## efp Elongation factor P, Bacillus subtilis

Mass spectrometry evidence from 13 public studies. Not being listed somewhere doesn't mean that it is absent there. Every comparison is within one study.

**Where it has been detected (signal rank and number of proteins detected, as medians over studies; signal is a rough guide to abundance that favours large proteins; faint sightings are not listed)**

cultured cells  rank 270 of 1600 (9 studies, middle half 170 to 320)
spores and germinating cells  rank 390 of 1500 (1 study)
pellicle biofilm  rank 540 of 2500 (1 study)
spores  rank 440 of 1500 (2 studies, 310 to 560)

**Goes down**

3% ethanol (60 min) vs untreated, in stressosome deletion strain, in Bacillus subtilis PY79 cells with clean deletion of rsbRA-rsbS and all other stressosome components: 1.6x (n=3)